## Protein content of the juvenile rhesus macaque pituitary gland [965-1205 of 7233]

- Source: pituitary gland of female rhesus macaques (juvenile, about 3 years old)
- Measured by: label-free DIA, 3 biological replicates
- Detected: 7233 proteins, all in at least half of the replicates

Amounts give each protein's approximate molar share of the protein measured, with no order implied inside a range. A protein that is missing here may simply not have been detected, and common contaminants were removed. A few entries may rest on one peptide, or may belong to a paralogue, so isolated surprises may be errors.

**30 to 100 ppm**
A0A1D5Q0D8; A0A1D5Q1D2; A0A1D5Q4Q7; A0A1D5Q7D1; A0A1D5Q933; A0A1D5QBE1; A0A1D5QD84; A0A1D5QEU0; A0A1D5QG24; A0A1D5QG35; A0A1D5QLC1; A0A1D5QQM1; A0A1D5QQR3; A0A1D5QS02; A0A1D5QSH8 (MICOS complex subunit MIC13); A0A1D5QUI1; A0A1D5QUZ8; A0A1D5QVR9; A0A1D5QX99; A0A1D5R187; A0A1D5R4W6; A0A1D5R5M1.
A0A1D5R708; A0A1D5R8E2; A0A1D5RAG9; A0A1D5RAS1; A0A1D5RDS4; A0A1D5RL49; A0A1D5RL54; ABHD10 (Palmitoyl-protein thioesterase ABHD10, mitochondrial); ABHD16A (Phosphatidylserine lipase ABHD16A); ACADSB (Short/branched chain specific acyl-CoA dehydrogenase, mitochondrial); ACTR2 (Actin-related protein 2); ACTR3B (Actin related protein 3B); ADD1 (Alpha-adducin); AGL (Glycogen debranching enzyme); AHRR (Programmed cell death protein 6); AHSA1 (Activator of 90 kDa heat shock protein ATPase homolog 1); AK9 (Adenylate kinase 9); AKR1A1 (Aldo-keto reductase family 1 member A1); APEH (Acylamino-acid-releasing enzyme); API5 (Apoptosis inhibitor 5); ARHGDIB (Rho GDP dissociation inhibitor beta); ARPC5 (Actin-related protein 2/3 complex subunit 5).
ATP6AP2 (Renin receptor); C12orf23 (Transmembrane protein 263); C4B (Complement C4-B preproprotein); CA1 (Carbonic anhydrase); CACYBP (Calcyclin-binding protein); CAPN2 (Calpain-2 catalytic subunit); CARHSP1 (Calcium-regulated heat-stable protein 1); CAT (Catalase); CBX1 (Chromobox 1); CDC37 (Hsp90 co-chaperone Cdc37); CDKL5 (Cyclin-dependent kinase-like 5); CELSR2 (Cadherin EGF LAG seven-pass G-type receptor 2); CFH (Complement factor H); COL6A3 (Collagen type VI alpha 3 chain); COPS2 (COP9 signalosome complex subunit 2); COPS5 (COP9 signalosome complex subunit 5); COPS7A (COP9 signalosome complex subunit 7a); CORO1B (Coronin); CPNE5 (Copine-5); CPQ (Carboxypeptidase Q); CRYL1 (L-gulonate 3-dehydrogenase); CTTN (Src substrate cortactin).
DDAH2 (DDAH family member 2, ADMA-independent); DDX6 (Probable ATP-dependent RNA helicase DDX6); DNAJA2 (DnaJ homolog subfamily A member 2); DNAJB11 (DnaJ homolog subfamily B member 11); DNAJC4 (DnaJ homolog subfamily C member 4); DSC2 (Desmocollin 2); DTD1 (D-aminoacyl-tRNA deacylase); EDF1 (Endothelial differentiation-related factor 1); EFCC1 (EF-hand and coiled-coil domain containing 1); EFTUD2 (116 kDa U5 small nuclear ribonucleoprotein component); EGK_01057 (Glutathione S-transferase); EGK_01256 (26S proteasome non-ATPase regulatory subunit 4); EGK_03108 (NADH dehydrogenase [ubiquinone] 1 alpha subcomplex subunit 6); EGK_08045 (Arachidonate 15-lipoxygenase); EGK_08060 (Mitochondrial 2-oxoglutarate/malate carrier protein); EGK_08613 (Carbonic anhydrase); EGK_10515 (Tubulin-folding cofactor B); EGK_11064 (Synaptotagmin-5); EGK_11654 (Transmembrane prolyl 4-hydroxylase); EGK_12173 (Dynein light intermediate chain); EGK_14564 (Histone H2B); EGK_17426 (Microtubule associated protein 1A).
EGK_17428 (Creatine kinase U-type, mitochondrial); EGK_18824 (Glutathione reductase); EGK_18954 (Transcription elongation factor); EGK_19083 (RRM domain-containing protein); EGK_19792 (Uncharacterized protein); EGK_20384 (Peptidyl-prolyl cis-trans isomerase D); EGK_20722 (Ku domain-containing protein); EGK_20888 (Cullin-4B); EGK_21465 (Large ribosomal subunit protein eL33); EGK_21557 (Ig-like domain-containing protein); EIF3A (Eukaryotic translation initiation factor 3 subunit A); EIF6 (Eukaryotic translation initiation factor 6); ERGIC1 (Endoplasmic reticulum-Golgi intermediate compartment protein); ESYT1 (Extended synaptotagmin-1); ETF1 (Eukaryotic peptide chain release factor subunit 1); F6Q1W7; F6QL03; F6SCE9; F6SKM0; F6VD19; F6WA43 (Uncharacterized protein); F6WPP9.
F7AZF0; F7DCY3; F7DKI0 (Ig-like domain-containing protein); F7DX24; F7EJW4 (NADH dehydrogenase [ubiquinone] iron-sulfur protein 5); F7F0H8; F7GJF0; F7GJL7; F7GKI2; F7GWY2; F7HAK4; F7HEQ3; F7HNY0; F7HPF0; FAHD2A (Fumarylacetoacetate hydrolase domain containing 2A); FAM98B (Family with sequence similarity 98 member B); FH (Fumarate hydratase, mitochondrial); FIS1 (Claudin); FKBP10 (peptidylprolyl isomerase); FUBP3 (Far upstream element-binding protein 3); G7NSK0; GDAP1 (Ganglioside-induced differentiation-associated protein 1).
GFUS (GDP-L-fucose synthase); GHB4 (Growth hormone B4); GJA8 (Gap junction protein); GLDC (Glycine cleavage system P protein); GMPR2 (GMP reductase); GNAQ (Guanine nucleotide-binding protein subunit alpha); GPS1 (COP9 signalosome complex subunit 1); GPX3 (Glutathione peroxidase); GRB2 (Growth factor receptor-bound protein 2); GSTA4 (glutathione transferase); H2AC12 (Histone H2A); H9FXU6; HARS2 (histidine--tRNA ligase); HEBP1 (Heme-binding protein 1); HMBS (Porphobilinogen deaminase); HNRNPF (Heterogeneous nuclear ribonucleoprotein F); HPX (Hemopexin); HSD17B4 (Peroxisomal multifunctional enzyme type 2); HSP90AA1 (Heat shock protein HSP 90-alpha isoform 2); I2CYA0; IARS (Isoleucine--tRNA ligase, cytoplasmic); IMPA1 (Inositol-1-monophosphatase).
ITGB1 (Integrin beta); KARS (Lysine--tRNA ligase); KIF5B (Kinesin-like protein); KLC1 (Kinesin light chain); LAMB2 (Laminin subunit beta-2); LAMC3 (Laminin subunit gamma-3); LAP3 (Cytosol aminopeptidase); LASP1 (LIM and SH3 domain protein 1); LOC700544 (Coiled-coil domain-containing protein 162-like); LOC705696 (Eukaryotic translation initiation factor 3 subunit C); LSM6 (U6 snRNA-associated Sm-like protein LSm6); MACROD1 (MACRO domain-containing protein 1); MAPRE1 (Microtubule-associated protein RP/EB family member 1); MARC2 (Mitochondrial amidoxime reducing component 2); MARS1 (Methionine--tRNA ligase, cytoplasmic); MOV10 (RNA helicase); MPST (Sulfurtransferase); MYH10 (Myosin-10); NCAM1 (Neural cell adhesion molecule 1); NDUFB6 (NADH dehydrogenase [ubiquinone] 1 beta subcomplex subunit 6); NIT2 (Omega-amidase NIT2); NUDT21 (Cleavage and polyadenylation specificity factor subunit 5).
NUMA1 (Nuclear mitotic apparatus protein 1); ORM1 (Alpha-1-acid glycoprotein); OXT (Oxytocin-neurophysin 1); PAICS (Bifunctional phosphoribosylaminoimidazole carboxylase/phosphoribosylaminoimidazole succinocarboxamide synthetase); PLG (Plasminogen); POR (NADPH--cytochrome P450 reductase); PRAF2 (PRA1 family protein); PREP (Prolyl endopeptidase); PRKACB (cAMP-dependent protein kinase); PRPS1 (Ribose-phosphate pyrophosphokinase 1); PSMB2 (Proteasome subunit beta); PSMB7 (Proteasome subunit beta); PSMD11 (26S proteasome non-ATPase regulatory subunit 11); PSMD3 (26S proteasome non-ATPase regulatory subunit 3); PSMD8 (26S proteasome non-ATPase regulatory subunit 8); PTGR2 (Prostaglandin reductase 2); PUF60 (Poly(U)-binding-splicing factor PUF60); QSOX1 (Sulfhydryl oxidase); RAB21 (Ras-related protein Rab-21); RABL3 (Rab-like protein 3); RANBP1 (Ran-specific GTPase-activating protein); RBBP4 (RB binding protein 4, chromatin remodeling factor).
RBBP9 (Serine hydrolase RBBP9); REEP5 (Receptor expression-enhancing protein); RER1 (Protein RER1); RPL35 (Large ribosomal subunit protein uL29); RPL4 (Large ribosomal subunit protein uL4); RPL5 (Large ribosomal subunit protein uL18); RTCA (RNA 3'-terminal phosphate cyclase); SAFB (Scaffold attachment factor B1 isoform 3); SARS1 (Serine--tRNA ligase, cytoplasmic); SEC24C (SEC24 homolog C, COPII coat complex component); SHOC1 (Shortage in chiasmata 1); SPOCK3 (Testican-3); SRSF11 (Serine and arginine rich splicing factor 11); SRSF9 (Serine/arginine-rich splicing factor 9); STX7 (Syntaxin-7); SUCLG2 (Succinate--CoA ligase [GDP-forming] subunit beta, mitochondrial); SYS1 (Protein SYS1 homolog); TARDBP (TAR DNA-binding protein 43); TCEB2 (Elongin-B); TFG (Protein TFG isoform 1); THYN1 (Thymocyte nuclear protein 1); TM9SF3 (Transmembrane 9 superfamily member).
TM9SF4 (Transmembrane 9 superfamily member); TMED4 (Transmembrane emp24 domain-containing protein 4); TMEM33 (Transmembrane protein 33); TMT1A (Thiol methyltransferase 1A); TOM1 (Target of myb1 membrane trafficking protein); TOMM70 (Mitochondrial import receptor subunit TOM70); TPD52L2 (TPD52 like 2); TPM2 (Tropomyosin 2); TRMT11 (tRNA (guanine(10)-N(2))-methyltransferase TRMT11); TROVE2 (RNA-binding protein RO60); TSN (Translin); UBA2 (SUMO-activating enzyme subunit 2); UBE2D1 (CDGSH iron-sulfur domain-containing protein 1); UBE2K (Ubiquitin-conjugating enzyme E2 K); UFC1 (Ubiquitin-fold modifier-conjugating enzyme 1); UFL1 (E3 UFM1-protein ligase 1); UFM1 (Ubiquitin-fold modifier 1); USMG5 (Up-regulated during skeletal muscle growth protein 5); VAPA (Vesicle-associated membrane protein-associated protein A); XPO1 (Exportin-1); YY1AP1 (Gon-4 like).